# GAPA2, Glyceraldehyde-3-phosphate dehydrogenase GAPA2, chloroplastic in Arabidopsis thaliana

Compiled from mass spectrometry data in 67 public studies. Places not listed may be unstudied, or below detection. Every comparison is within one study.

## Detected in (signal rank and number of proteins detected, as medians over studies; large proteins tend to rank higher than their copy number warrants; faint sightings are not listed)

seedling (Arabidopsis thaliana with Actinacidiphila bryophytorum)  no. 14 of 2400 (1 study)
seedling (Arabidopsis thaliana with Actinacidiphila cocklensis)  no. 18 of 2400 (1 study)
shoot  no. 49 of 4100 (6 studies, 17 to 390)
rosette  no. 51 of 2500 (5 studies, 7 to 1100)
seedling  no. 67 of 3800 (19 studies, middle half 24 to 280)
whole plant  no. 76 of 4500 (4 studies, 29 to 500)
leaf  no. 92 of 2300 (16 studies, middle half 66 to 150)
dry seed  no. 580 of 2800 (1 study)
leaf epidermis  no. 720 of 3700 (1 study)
leaf epidermis (Arabidopsis thaliana with Fusarium graminearum)  no. 870 of 3600 (1 study)
mature pollen  no. 890 of 3700 (1 study)
root  no. 1400 of 6600 (3 studies, 1300 to 2500)
phyllosphere (Methylobacterium extorquens with Arabidopsis thaliana)  no. 1000 of 2200 (1 study)

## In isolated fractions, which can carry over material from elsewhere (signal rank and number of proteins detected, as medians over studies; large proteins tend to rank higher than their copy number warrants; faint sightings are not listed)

leaf, plasmodesmata  no. 37 of 150 (1 study)
leaf, membranes  no. 160 of 2000 (2 studies, 110 to 220)
leaf nuclei, nuclear extract  no. 170 of 1600 (1 study)
chloroplasts  no. 320 of 3700 (1 study)
leaf, thylakoid membranes  no. 180 of 1100 (1 study)
shoot, thylakoids  no. 340 of 2600 (1 study)
leaf, chloroplasts  no. 280 of 1400 (1 study)
seed, polysomes  no. 560 of 5300 (1 study)
leaf, apoplastic fluid  no. 320 of 1300 (1 study)
leaf apoplast, apoplastic fluid (Arabidopsis thaliana with Albugo laibachii)  no. 540 of 2000 (1 study)
leaf, cell wall  no. 640 of 2300 (1 study)
seed, monosomes  no. 1500 of 6300 (1 study)

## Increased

seeds of Arabidopsis thaliana Col-0 | 72 h vs 48 h after imbibition | 4.3x (n=3)
seeds of Arabidopsis thaliana accession Cvi-0 vs seeds of Arabidopsis thaliana accession Col-0 | Cvi-0 vs Col-0, imbibed seeds, monosomal fraction | 3.7x (n=3)
seeds of Arabidopsis thaliana accession Cvi-0 vs seeds of Arabidopsis thaliana accession Col-0 | Cvi-0 vs Col-0, imbibed seeds, polysomal fraction | 3.5x (n=3)
whole seedlings of Arabidopsis thaliana Col-0 grown 3 days in the dark | 12 h white light vs 0 h (etiolated) | 1.9x (n=3)
whole seedlings of Arabidopsis thaliana Col-0 grown 3 days in the dark | 24 h white light vs 0 h (etiolated) | 5.9x (n=3)
whole seedlings of Arabidopsis thaliana Col-0 grown 3 days in the dark | 48 h white light vs 0 h (etiolated) | 11x (n=3)
whole seedlings of Arabidopsis thaliana Col-0 grown 3 days in the dark | 72 h white light vs 0 h (etiolated) | 17x (n=3)
whole seedlings of Arabidopsis thaliana Col-0 grown 3 days in the dark | 96 h white light vs 0 h (etiolated) | 19x (n=3)

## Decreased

apoplastic fluid from leaves of Arabidopsis thaliana | Albugo candida Nc2 infection (10 days) vs uninfected | 2.5x (n=3)
seeds of Arabidopsis thaliana accession Col-0 | imbibed (48 h) vs after-ripened seeds, monosomal fraction | 6.5x (n=3)
seeds of Arabidopsis thaliana accession Col-0 | imbibed (48 h) vs freshly harvested seeds, polysomal fraction | 6.3x (n=3)
seeds of Arabidopsis thaliana accession Cvi-0 | imbibed (48 h) vs after-ripened seeds, monosomal fraction | 1.8x (n=3)
seedlings of Arabidopsis thaliana Col-0 | gun1-101 clpc1 double mutant (20 days) vs wild type (11 days) | 2.1x (n=3)
10-day-old Arabidopsis thaliana Col-0 seedlings grown in liquid culture | flg22 (16 h) vs untreated | 1.5x (n=4)
3-day-old Arabidopsis thaliana seedlings | bpg2 mutant with heterozygous uS10c deletion vs wild type | 2.5x (n=3)
seedlings of Arabidopsis thaliana Col-0 | 150 mM NaCl for 2 days vs untreated, in Col-0 | 2x (n=3)
6-day-old Arabidopsis thaliana Col-0 seedlings | lincomycin vs untreated, in Col-0 | 54x (n=3)
6-day-old Arabidopsis thaliana gun1-102 mutant seedlings | lincomycin vs untreated, in gun1-102 mutant | 46x (n=3)
whole Arabidopsis thaliana plants | var1-1 mutant vs wild type, under cold stress at 12 °C | 1.9x (n=3)
Arabidopsis thaliana Col-0 plants | nitrogen starvation vs control with nitrogen | 1.9x (n=4)
Arabidopsis thaliana plants | nitrogen starvation vs control with nitrogen, in atg5 knockout | 1.9x (n=4)

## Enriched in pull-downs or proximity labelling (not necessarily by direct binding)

anti-GFP pull-downs from three-week-old Arabidopsis thaliana plants | SWP73A-YFP pull-down vs YFP-only control | 3.7x (n=6)
anti-GFP pull-downs from three-week-old Arabidopsis thaliana plants | SWP73B-YFP pull-down vs YFP-only control | 2.5x (n=6)